**LCMT1 Leucine carboxyl methyltransferase 1 in Sus scrofa [F1RFE3]**

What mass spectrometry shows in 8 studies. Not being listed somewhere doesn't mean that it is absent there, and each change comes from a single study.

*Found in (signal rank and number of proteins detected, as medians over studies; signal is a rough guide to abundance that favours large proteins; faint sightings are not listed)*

  sperm	rank 840 of 1800 (1 study)
  sperm	rank 950 of 1700 (1 study)
  cerebral cortex	rank 1800 of 4600 (1 study)
  heart left ventricle	rank 1600 of 3500 (1 study)
  pancreas	rank 2200 of 6500 (2 studies, 1100 to 3300)
  caudate nucleus	rank 2400 of 5100 (1 study)
  granulosa cells	rank 2500 of 4300 (1 study)
  pancreatic ductal organoids	rank 4000 of 8300 (1 study)